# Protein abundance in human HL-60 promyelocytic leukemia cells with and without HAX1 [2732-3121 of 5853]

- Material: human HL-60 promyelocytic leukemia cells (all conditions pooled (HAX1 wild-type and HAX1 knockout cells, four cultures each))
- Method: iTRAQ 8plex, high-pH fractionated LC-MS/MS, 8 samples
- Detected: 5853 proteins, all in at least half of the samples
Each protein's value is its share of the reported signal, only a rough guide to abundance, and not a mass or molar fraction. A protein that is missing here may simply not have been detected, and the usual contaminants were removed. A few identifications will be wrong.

| symbol | protein | abundance (ppm) |
| --- | --- | --- |
| CDK5RAP1 | Mitochondrial tRNA methylthiotransferase CDK5RAP1 | 92 |
| DHX29 | ATP-dependent RNA helicase DHX29 | 92 |
| RPE | Ribulose-phosphate 3-epimerase | 92 |
| GAR1 | H/ACA ribonucleoprotein complex subunit 1 | 92 |
| CA8 | Carbonic anhydrase-related protein | 92 |
| SLC25A20 | Mitochondrial carnitine/acylcarnitine carrier protein | 92 |
| FAU | Ubiquitin-like FUBI-ribosomal protein eS30 fusion protein | 92 |
| UTP25 | U3 small nucleolar RNA-associated protein 25 homolog | 92 |
| IFIT2 | Interferon-induced protein with tetratricopeptide repeats 2 | 92 |
| ZKSCAN8 | Zinc finger protein with KRAB and SCAN domains 8 | 92 |
| TMEM43 | Transmembrane protein 43 | 92 |
| MESD | LRP chaperone MESD | 92 |
| SH3GLB2 | Endophilin-B2 | 92 |
| RTF2 | Replication termination factor 2 | 91 |
| GCDH | Glutaryl-CoA dehydrogenase, mitochondrial | 91 |
| HMGB3 | High mobility group protein B3 | 91 |
| CLIC4 | Chloride intracellular channel protein 4 | 91 |
| VPS53 | Vacuolar protein sorting-associated protein 53 homolog | 91 |
| SYNE1 | Nesprin-1 | 91 |
| SSR4 | Translocon-associated protein subunit delta | 91 |
| GGA1 | ADP-ribosylation factor-binding protein GGA1 | 91 |
| YBX3 | Y-box-binding protein 3 | 91 |
| SMARCA2 | SWI/SNF-related matrix-associated actin-dependent regulator of chromatin subfamily A member 2 | 91 |
| RPL35 | Large ribosomal subunit protein uL29 | 91 |
| PSME3IP1 | PSME3-interacting protein | 91 |
| ALG2 | Alpha-1,3/1,6-mannosyltransferase ALG2 | 91 |
| OSBPL3 | Oxysterol-binding protein-related protein 3 | 91 |
| EXOC6 | Exocyst complex component 6 | 91 |
| WDR48 | WD repeat-containing protein 48 | 91 |
| HSP90AB4P | Putative heat shock protein HSP 90-beta 4 | 90 |
| HERC5 | E3 ISG15--protein ligase HERC5 | 90 |
| RP2 | Protein XRP2 | 90 |
| MIS18A | Protein Mis18-alpha | 90 |
| GGA3 | ADP-ribosylation factor-binding protein GGA3 | 90 |
| DCUN1D1 | DCN1-like protein 1 | 90 |
| MRPL27 | Large ribosomal subunit protein bL27m | 90 |
| WDR4 | tRNA (guanine-N(7)-)-methyltransferase non-catalytic subunit WDR4 | 90 |
| VPS52 | Vacuolar protein sorting-associated protein 52 homolog | 90 |
| SUDS3 | Sin3 histone deacetylase corepressor complex component SDS3 | 90 |
| CBX1 | Chromobox protein homolog 1 | 90 |
| BIRC5 | Baculoviral IAP repeat-containing protein 5 | 90 |
| THOC7 | THO complex subunit 7 | 90 |
| BCKDHA | 2-oxoisovalerate dehydrogenase subunit alpha, mitochondrial | 90 |
| SMAP1 | Stromal membrane-associated protein 1 | 90 |
| EIF2D | Eukaryotic translation initiation factor 2D | 90 |
| DBR1 | Lariat debranching enzyme | 90 |
| CTSA | Lysosomal protective protein | 90 |
| PRCC | Proline-rich protein PRCC | 90 |
| NOTCH1 | Neurogenic locus notch homolog protein 1 | 90 |
| NAGA | Alpha-N-acetylgalactosaminidase | 90 |
| MAPKAPK3 | MAP kinase-activated protein kinase 3 | 90 |
| ATG4B | Cysteine protease ATG4B | 89 |
| IL16 | Pro-interleukin-16 | 89 |
| DRAP1 | Dr1-associated corepressor | 89 |
| TDP1 | Tyrosyl-DNA phosphodiesterase 1 | 89 |
| AP1S1 | AP-1 complex subunit sigma-1A | 89 |
| AAGAB | Alpha- and gamma-adaptin-binding protein p34 | 89 |
| ACAD8 | Isobutyryl-CoA dehydrogenase, mitochondrial | 89 |
| PEX6 | Peroxisomal ATPase PEX6 | 89 |
| PARVG | Gamma-parvin | 89 |
| CASP3 | Caspase-3 | 89 |
| INF2 | Inverted formin-2 | 89 |
| PAAF1 | Proteasomal ATPase-associated factor 1 | 89 |
| RPUSD3 | Mitochondrial mRNA pseudouridine synthase RPUSD3 | 89 |
| MRPS18B | Small ribosomal subunit protein mS40 | 89 |
| COX6B1 | Cytochrome c oxidase subunit 6B1 | 89 |
| MRPS5 | Small ribosomal subunit protein uS5m | 89 |
| RAB4A | Ras-related protein Rab-4A | 89 |
| GINS4 | DNA replication complex GINS protein SLD5 | 89 |
| NCAPH2 | Condensin-2 complex subunit H2 | 89 |
| TRAPPC5 | Trafficking protein particle complex subunit 5 | 89 |
| DIAPH3 | Protein diaphanous homolog 3 | 88 |
| CHMP7 | Charged multivesicular body protein 7 | 88 |
| S100P | Protein S100-P | 88 |
| PLCG1 | 1-phosphatidylinositol 4,5-bisphosphate phosphodiesterase gamma-1 | 88 |
| EXOSC9 | Exosome complex component RRP45 | 88 |
| MMUT | Methylmalonyl-CoA mutase, mitochondrial | 88 |
| HMOX2 | Heme oxygenase 2 | 88 |
| COMMD4 | COMM domain-containing protein 4 | 88 |
| ACOT9 | Acyl-coenzyme A thioesterase 9, mitochondrial | 88 |
| ABI1/ABI2 | Abl interactor 1 | 88 |
| RPTOR | Regulatory-associated protein of mTOR | 88 |
| CDCA5 | Sororin | 88 |
| SNX27 | Sorting nexin-27 | 88 |
| IFT122 | Intraflagellar transport protein 122 homolog | 88 |
| RABL2B/RABL2A | Rab-like protein 2B | 88 |
| GIT1 | ARF GTPase-activating protein GIT1 | 88 |
| PPP1R10 | Serine/threonine-protein phosphatase 1 regulatory subunit 10 | 88 |
| PISD | Phosphatidylserine decarboxylase proenzyme, mitochondrial | 88 |
| CCDC50 | Coiled-coil domain-containing protein 50 | 88 |
| CLPTM1 | Putative lipid scramblase CLPTM1 | 88 |
| SHKBP1 | SH3KBP1-binding protein 1 | 88 |
| CDK7 | Cyclin-dependent kinase 7 | 87 |
| SCML2 | Sex comb on midleg-like protein 2 | 87 |
| IMP3 | U3 small nucleolar ribonucleoprotein protein IMP3 | 87 |
| MORC3 | MORC family CW-type zinc finger protein 3 | 87 |
| GOSR1 | Golgi SNAP receptor complex member 1 | 87 |
| CNOT9 | CCR4-NOT transcription complex subunit 9 | 87 |
| MTIF2 | Translation initiation factor IF-2, mitochondrial | 87 |
| BRD2 | Bromodomain-containing protein 2 | 87 |
| NAB2 | NGFI-A-binding protein 2 | 87 |
| SREK1 | Splicing regulatory glutamine/lysine-rich protein 1 | 87 |
| RPAP1 | RNA polymerase II-associated protein 1 | 87 |
| POLE4 | DNA polymerase epsilon subunit 4 | 87 |
| DPH2 | 2-(3-amino-3-carboxypropyl)histidine synthase subunit 2 | 87 |
| NUP58 | Nucleoporin p58/p45 | 87 |
| TTI2 | TELO2-interacting protein 2 | 87 |
| NEK7 | Serine/threonine-protein kinase Nek7 | 87 |
| EIF1AD | Probable RNA-binding protein EIF1AD | 86 |
| MGAT2 | Alpha-1,6-mannosyl-glycoprotein 2-beta-N-acetylglucosaminyltransferase | 86 |
| KATNA1 | Katanin p60 ATPase-containing subunit A1 | 86 |
| CACTIN | Splicing factor Cactin | 86 |
| INTS6 | Integrator complex subunit 6 | 86 |
| ORMDL2 | ORM1-like protein 2 | 86 |
| RPS6KB2 | Ribosomal protein S6 kinase beta-2 | 86 |
| HEBP2 | Heme-binding protein 2 | 86 |
| ZBTB16 | Zinc finger and BTB domain-containing protein 16 | 86 |
| RMDN3 | Regulator of microtubule dynamics protein 3 | 86 |
| SELENOH | Selenoprotein H | 86 |
| MON2 | Protein MON2 homolog | 86 |
| RPF1 | Ribosome production factor 1 | 86 |
| TIMM23 | Mitochondrial import inner membrane translocase subunit Tim23 | 86 |
| RAB18 | Ras-related protein Rab-18 | 86 |
| SLC7A5 | Large neutral amino acids transporter small subunit 1 | 86 |
| PREB | Guanine nucleotide-exchange factor SEC12 | 86 |
| SLC25A19 | Mitochondrial thiamine pyrophosphate carrier | 86 |
| COG4 | Conserved oligomeric Golgi complex subunit 4 | 86 |
| RAB11FIP1 | Rab11 family-interacting protein 1 | 86 |
| ABCD1 | ATP-binding cassette sub-family D member 1 | 86 |
| SPN | Leukosialin | 86 |
| TRMT61A | tRNA (adenine(58)-N(1))-methyltransferase catalytic subunit TRMT61A | 86 |
| QRSL1 | Glutamyl-tRNA(Gln) amidotransferase subunit A, mitochondrial | 86 |
| NIPSNAP2 | Protein NipSnap homolog 2 | 86 |
| LAMP1 | Lysosome-associated membrane glycoprotein 1 | 86 |
| MTPN | Myotrophin | 86 |
| NCK2 | Cytoplasmic protein NCK2 | 86 |
| ARPC5 | Actin-related protein 2/3 complex subunit 5 | 85 |
| SPC25 | Kinetochore protein Spc25 | 85 |
| HARS2 | Histidine--tRNA ligase, mitochondrial | 85 |
| UBE2R2 | Ubiquitin-conjugating enzyme E2 R2 | 85 |
| SLBP | Histone RNA hairpin-binding protein | 85 |
| EXOSC4 | Exosome complex component RRP41 | 85 |
| GATB | Glutamyl-tRNA(Gln) amidotransferase subunit B, mitochondrial | 85 |
| PASK | PAS domain-containing serine/threonine-protein kinase | 85 |
| HPF1 | Histone PARylation factor 1 | 85 |
| PRG2 | Bone marrow proteoglycan | 85 |
| CUEDC2 | CUE domain-containing protein 2 | 85 |
| RNF214 | RING finger protein 214 | 85 |
| IRAK3 | Interleukin-1 receptor-associated kinase 3 | 85 |
| SMYD5 | Protein-lysine N-trimethyltransferase SMYD5 | 85 |
| PGRMC2 | Membrane-associated progesterone receptor component 2 | 85 |
| BNIP1 | Vesicle transport protein SEC20 | 85 |
| MRPS18A | Large ribosomal subunit protein mL66 | 85 |
| LRRC41 | Leucine-rich repeat-containing protein 41 | 85 |
| CDK5 | Cyclin-dependent kinase 5 | 85 |
| ACTR8 | Actin-related protein 8 | 85 |
| TFDP1 | Transcription factor Dp-1 | 85 |
| MAN1B1 | Endoplasmic reticulum mannosyl-oligosaccharide 1,2-alpha-mannosidase | 85 |
| TECR | Very-long-chain enoyl-CoA reductase | 85 |
| ACSS1 | Acetyl-coenzyme A synthetase 2-like, mitochondrial | 84 |
| DPY19L1 | Protein C-mannosyl-transferase DPY19L1 | 84 |
| VPS28 | Vacuolar protein sorting-associated protein 28 homolog | 84 |
| EXOSC1 | Exosome complex component CSL4 | 84 |
| TIMM10 | Mitochondrial import inner membrane translocase subunit Tim10 | 84 |
| INTS5 | Integrator complex subunit 5 | 84 |
| FXN | Frataxin, mitochondrial | 84 |
| MALSU1 | Mitochondrial assembly of ribosomal large subunit protein 1 | 84 |
| MOB3A | MOB kinase activator 3A | 84 |
| EIF4EBP1 | Eukaryotic translation initiation factor 4E-binding protein 1 | 84 |
| ZMYM4 | Zinc finger MYM-type protein 4 | 84 |
| COA7 | Cytochrome c oxidase assembly factor 7 | 84 |
| PLIN2 | Perilipin-2 | 84 |
| SCAF1 | Splicing factor, arginine/serine-rich 19 | 84 |
| PELO | Protein pelota homolog | 84 |
| MAP4K1 | Mitogen-activated protein kinase kinase kinase kinase 1 | 84 |
| SNRPC | U1 small nuclear ribonucleoprotein C | 84 |
| ZNF207 | BUB3-interacting and GLEBS motif-containing protein ZNF207 | 84 |
| SNX17 | Sorting nexin-17 | 84 |
| NUF2 | Kinetochore protein Nuf2 | 84 |
| DIABLO | Diablo IAP-binding mitochondrial protein | 84 |
| GBA1 | Lysosomal acid glucosylceramidase | 84 |
| MCCC1 | Methylcrotonoyl-CoA carboxylase subunit alpha, mitochondrial | 84 |
| CCDC88C | Protein Daple | 84 |
| ZNF451 | E3 SUMO-protein ligase ZNF451 | 84 |
| PHF5A | PHD finger-like domain-containing protein 5A | 84 |
| KPNA3 | Importin subunit alpha-4 | 84 |
| CCNA2 | Cyclin-A2 | 84 |
| CHURC1 | Protein Churchill | 84 |
| TAF5 | Transcription initiation factor TFIID subunit 5 | 84 |
| EHBP1L1 | EH domain-binding protein 1-like protein 1 | 84 |
| SETX | Probable helicase senataxin | 83 |
| PSPH | Phosphoserine phosphatase | 83 |
| CTSZ | Cathepsin Z | 83 |
| FBXO9 | F-box only protein 9 | 83 |
| LSM7 | U6 snRNA-associated Sm-like protein LSm7 | 83 |
| AKAP1 | A-kinase anchor protein 1, mitochondrial | 83 |
| ARHGAP18 | Rho GTPase-activating protein 18 | 83 |
| GTF2H1 | General transcription factor IIH subunit 1 | 83 |
| FASTKD1 | FAST kinase domain-containing protein 1, mitochondrial | 83 |
| GMPR2 | GMP reductase 2 | 83 |
| UBR1 | E3 ubiquitin-protein ligase UBR1 | 83 |
| ATP5MK | ATP synthase F(0) complex subunit k, mitochondrial | 83 |
| NDUFAB1 | Acyl carrier protein, mitochondrial | 83 |
| CERT1 | Ceramide transfer protein | 83 |
| SF3B5 | Splicing factor 3B subunit 5 | 83 |
| DUSP12 | Dual specificity protein phosphatase 12 | 83 |
| PREPL | Prolyl endopeptidase-like | 83 |
| INPP5B | Type II inositol 1,4,5-trisphosphate 5-phosphatase | 83 |
| ARMCX3 | Armadillo repeat-containing X-linked protein 3 | 83 |
| ARSB | Arylsulfatase B | 83 |
| GMPPB | Mannose-1-phosphate guanylyltransferase catalytic subunit beta | 83 |
| PPP1R27 | Protein phosphatase 1 regulatory subunit 27 | 83 |
| PBK | Lymphokine-activated killer T-cell-originated protein kinase | 83 |
| THUMPD3 | tRNA (guanine(6)-N(2))-methyltransferase THUMP3 | 83 |
| PUS7L | Pseudouridylate synthase PUS7L | 82 |
| UBXN7 | UBX domain-containing protein 7 | 82 |
| FASTKD5 | FAST kinase domain-containing protein 5, mitochondrial | 82 |
| MOCS3 | Adenylyltransferase and sulfurtransferase MOCS3 | 82 |
| VAMP7 | Vesicle-associated membrane protein 7 | 82 |
| MRPL43 | Large ribosomal subunit protein mL43 | 82 |
| MBD2 | Methyl-CpG-binding domain protein 2 | 82 |
| MTRR | Methionine synthase reductase | 82 |
| PEX14 | Peroxisomal membrane protein PEX14 | 82 |
| SUPT4H1 | Transcription elongation factor SPT4 | 82 |
| PIN1 | Peptidyl-prolyl cis-trans isomerase NIMA-interacting 1 | 82 |
| STAMBP | STAM-binding protein | 82 |
| PSAP | Prosaposin | 82 |
| DNAJC5 | DnaJ homolog subfamily C member 5 | 82 |
| NGDN | Neuroguidin | 82 |
| NENF | Neudesin | 82 |
| SPCS3 | Signal peptidase complex subunit 3 | 82 |
| URGCP | Up-regulator of cell proliferation | 82 |
| COPS8 | COP9 signalosome complex subunit 8 | 82 |
| YTHDF1 | YTH domain-containing family protein 1 | 82 |
| CUTC | Copper homeostasis protein cutC homolog | 82 |
| NOL9 | Polynucleotide 5'-hydroxyl-kinase NOL9 | 82 |
| RBM15B | Putative RNA-binding protein 15B | 82 |
| CSTF2 | Cleavage stimulation factor subunit 2 | 82 |
| LPGAT1 | Acyl-CoA:lysophosphatidylglycerol acyltransferase 1 | 82 |
| SEC11A | Signal peptidase complex catalytic subunit SEC11A | 82 |
| NCEH1 | Neutral cholesterol ester hydrolase 1 | 82 |
| NUDT16L1 | Tudor-interacting repair regulator protein | 82 |
| APLP2 | Amyloid beta precursor like protein 2 | 82 |
| MIS18BP1 | Mis18-binding protein 1 | 82 |
| AAMP | Angio-associated migratory cell protein | 81 |
| CDK12 | Cyclin-dependent kinase 12 | 81 |
| NOPCHAP1 | NOP protein chaperone 1 | 81 |
| ADISSP | Adipose-secreted signaling protein | 81 |
| ARAF | Serine/threonine-protein kinase A-Raf | 81 |
| BROX | BRO1 domain-containing protein BROX | 81 |
| SURF1 | Surfeit locus protein 1 | 81 |
| CDK5RAP2 | CDK5 regulatory subunit-associated protein 2 | 81 |
| OBI1 | ORC ubiquitin ligase 1 | 81 |
| SNAP29 | Synaptosomal-associated protein 29 | 81 |
| FIS1 | Mitochondrial fission 1 protein | 81 |
| EBF3/EBF1 | Transcription factor COE3 | 81 |
| RDH11 | Retinol dehydrogenase 11 | 81 |
| COQ8A | Atypical kinase COQ8A, mitochondrial | 81 |
| MRPL24 | Large ribosomal subunit protein uL24m | 81 |
| CLIP1 | CAP-Gly domain-containing linker protein 1 | 81 |
| GET4 | Golgi to ER traffic protein 4 homolog | 81 |
| MAPKAPK2 | MAP kinase-activated protein kinase 2 | 81 |
| VPS35L | VPS35 endosomal protein-sorting factor-like | 81 |
| MRPL41 | Large ribosomal subunit protein mL41 | 81 |
| RAB32 | Ras-related protein Rab-32 | 81 |
| CASP4 | Caspase-4 | 81 |
| SAMD1 | Sterile alpha motif domain-containing protein 1 | 81 |
| RUFY1 | RUN and FYVE domain-containing protein 1 | 81 |
| UBL5 | Ubiquitin-like protein 5 | 81 |
| OTUD4 | OTU domain-containing protein 4 | 81 |
| ARMH3 | Armadillo-like helical domain-containing protein 3 | 81 |
| URI1 | Unconventional prefoldin RPB5 interactor 1 | 81 |
| RPS28 | Small ribosomal subunit protein eS28 | 81 |
| MTM1 | Myotubularin | 81 |
| MORC2 | ATPase MORC2 | 80 |
| ARFGAP3 | ADP-ribosylation factor GTPase-activating protein 3 | 80 |
| PDF | Peptide deformylase, mitochondrial | 80 |
| RAB44 | Ras-related protein Rab-44 | 80 |
| NISCH | Nischarin | 80 |
| VPS45 | Vacuolar protein sorting-associated protein 45 | 80 |
| DECR2 | Peroxisomal 2,4-dienoyl-CoA reductase [(3E)-enoyl-CoA-producing] | 80 |
| NFS1 | Cysteine desulfurase | 80 |
| CRYZ | Quinone oxidoreductase | 80 |
| ATRIP | ATR-interacting protein | 80 |
| COPS7A | COP9 signalosome complex subunit 7a | 80 |
| CAPN15 | Calpain-15 | 80 |
| CPT2 | Carnitine O-palmitoyltransferase 2, mitochondrial | 80 |
| CWC15 | Spliceosome-associated protein CWC15 homolog | 80 |
| SCRN3 | Secernin-3 | 80 |
| ITPR2 | Inositol 1,4,5-trisphosphate-gated calcium channel ITPR2 | 80 |
| GRB10 | Growth factor receptor-bound protein 10 | 80 |
| EVL | Ena/VASP-like protein | 80 |
| TKFC | Triokinase/FMN cyclase | 80 |
| RBM38/RBM24 | RNA-binding protein 38 | 80 |
| GOLPH3 | Golgi phosphoprotein 3 | 80 |
| HMGA2 | High mobility group protein HMGI-C | 79 |
| TRADD | Tumor necrosis factor receptor type 1-associated DEATH domain protein | 79 |
| PRKRA | Interferon-inducible double-stranded RNA-dependent protein kinase activator A | 79 |
| NFATC2IP | NFATC2-interacting protein | 79 |
| DCK | Deoxycytidine kinase | 79 |
| UCKL1 | Uridine-cytidine kinase-like 1 | 79 |
| KMT2B | Histone-lysine N-methyltransferase 2B | 79 |
| ZGPAT | Zinc finger CCCH-type with G patch domain-containing protein | 79 |
| EML2 | Echinoderm microtubule-associated protein-like 2 | 79 |
| KDM5B | Lysine-specific demethylase 5B | 79 |
| NXF3 | Nuclear RNA export factor 3 | 79 |
| SACS | Sacsin | 79 |
| HMGN1 | Non-histone chromosomal protein HMG-14 | 79 |
| TXNRD2 | Thioredoxin reductase 2, mitochondrial | 79 |
| SLC25A10 | Mitochondrial dicarboxylate carrier | 79 |
| TTF1 | Transcription termination factor 1 | 79 |
| ADRM1 | Proteasomal ubiquitin receptor ADRM1 | 79 |
| HOOK3 | Protein Hook homolog 3 | 79 |
| POLR3D | DNA-directed RNA polymerase III subunit RPC4 | 79 |
| FMR1 | Fragile X messenger ribonucleoprotein 1 | 79 |
| FN3KRP | Ketosamine-3-kinase | 79 |
| SLC16A3 | Monocarboxylate transporter 4 | 79 |
| ARL6IP5 | PRA1 family protein 3 | 78 |
| SETD2 | Histone-lysine N-methyltransferase SETD2 | 78 |
| CMBL | Carboxymethylenebutenolidase homolog | 78 |
| PEX5 | Peroxisomal targeting signal 1 receptor | 78 |
| YTHDC1 | YTH domain-containing protein 1 | 78 |
| CDC23 | Cell division cycle protein 23 homolog | 78 |
| DDA1 | DET1- and DDB1-associated protein 1 | 78 |
| TOM1 | Target of Myb1 membrane trafficking protein | 78 |
| IFIT3 | Interferon-induced protein with tetratricopeptide repeats 3 | 78 |
| CDK5RAP3 | CDK5 regulatory subunit-associated protein 3 | 78 |
| GNAI3 | Guanine nucleotide-binding protein G(i) subunit alpha-3 | 78 |
| GPALPP1 | GPALPP motifs-containing protein 1 | 78 |
| ASMTL | Probable bifunctional dTTP/UTP pyrophosphatase/methyltransferase protein | 78 |
| SF3B4 | Splicing factor 3B subunit 4 | 78 |
| TIMMDC1 | Complex I assembly factor TIMMDC1, mitochondrial | 78 |
| ORC6 | Origin recognition complex subunit 6 | 78 |
| UCK2 | Uridine-cytidine kinase 2 | 78 |
| CASP1 | Caspase-1 | 78 |
| MRPL9 | Large ribosomal subunit protein bL9m | 78 |
| SP100 | Nuclear autoantigen Sp-100 | 78 |
| TTI1 | TELO2-interacting protein 1 homolog | 78 |
| IFITM2/IFITM1/IFITM3 | Interferon-induced transmembrane protein 2 | 77 |
| CCS | Copper chaperone for superoxide dismutase | 77 |
| VPS39 | Vam6/Vps39-like protein | 77 |
| SIRPA/SIRPB1 | Tyrosine-protein phosphatase non-receptor type substrate 1 | 77 |
| NOP10 | H/ACA ribonucleoprotein complex subunit 3 | 77 |
| DCTN3 | Dynactin subunit 3 | 77 |
| LRRC8A | Volume-regulated anion channel subunit LRRC8A | 77 |
| DPCD | Protein DPCD | 77 |
| WDR7 | WD repeat-containing protein 7 | 77 |
| PPP1R14B | Protein phosphatase 1 regulatory subunit 14B | 77 |
| CCDC12 | Coiled-coil domain-containing protein 12 | 77 |
| GUK1 | Guanylate kinase | 77 |
| CRYZL1 | Quinone oxidoreductase-like protein 1 | 77 |
| ITPK1 | Inositol-tetrakisphosphate 1-kinase | 77 |
| CEBPA | CCAAT/enhancer-binding protein alpha | 77 |
| NT5DC2 | 5'-nucleotidase domain-containing protein 2 | 77 |
| IWS1 | Protein IWS1 homolog | 77 |
| DACH1 | Dachshund homolog 1 | 77 |
| PIP4K2C | Phosphatidylinositol 5-phosphate 4-kinase type-2 gamma | 77 |
| LAMP2 | Lysosome-associated membrane glycoprotein 2 | 77 |
| MARS2 | Methionine--tRNA ligase, mitochondrial | 76 |
| RASSF2 | Ras association domain-containing protein 2 | 76 |
| PCF11 | Pre-mRNA cleavage complex 2 protein Pcf11 | 76 |
| MRPL21 | Large ribosomal subunit protein bL21m | 76 |
| CCDC137 | Coiled-coil domain-containing protein 137 | 76 |
| CCDC25 | Coiled-coil domain-containing protein 25 | 76 |
| HIKESHI | Protein Hikeshi | 76 |
| PCLAF | PCNA-associated factor | 76 |
| CENPU | Centromere protein U | 76 |
| NUBP1 | Cytosolic Fe-S cluster assembly factor NUBP1 | 76 |
| IRAK1 | Interleukin-1 receptor-associated kinase 1 | 76 |
| KDM3A | Lysine-specific demethylase 3A | 76 |
| INTS12 | Integrator complex subunit 12 | 76 |
| TBC1D22A | TBC1 domain family member 22A | 76 |
| UBE2S | Ubiquitin-conjugating enzyme E2 S | 76 |
| CNPY2 | Protein canopy homolog 2 | 76 |
| ALG1 | Chitobiosyldiphosphodolichol beta-mannosyltransferase | 76 |
| GMFG | Glia maturation factor gamma | 75 |
| AP3S1 | AP-3 complex subunit sigma-1 | 75 |
| FBXO3 | F-box only protein 3 | 75 |
| TRIR | Telomerase RNA component interacting RNase | 75 |
| ZWINT | Outer kinetochore KNL1 complex subunit ZWINT | 75 |
| CHTF18 | Chromosome transmission fidelity protein 18 homolog | 75 |
| UBE2G2 | Ubiquitin-conjugating enzyme E2 G2 | 75 |
| MMAB | Corrinoid adenosyltransferase MMAB | 75 |
| ETFDH | Electron transfer flavoprotein-ubiquinone oxidoreductase, mitochondrial | 75 |
| CABIN1 | Calcineurin-binding protein cabin-1 | 75 |
| NEDD8 | Ubiquitin-like protein NEDD8 | 75 |
| SGF29 | SAGA-associated factor 29 | 75 |
| TXNL4A | Thioredoxin-like protein 4A | 75 |
| MSI2 | RNA-binding protein Musashi homolog 2 | 75 |
| LPXN | Leupaxin | 75 |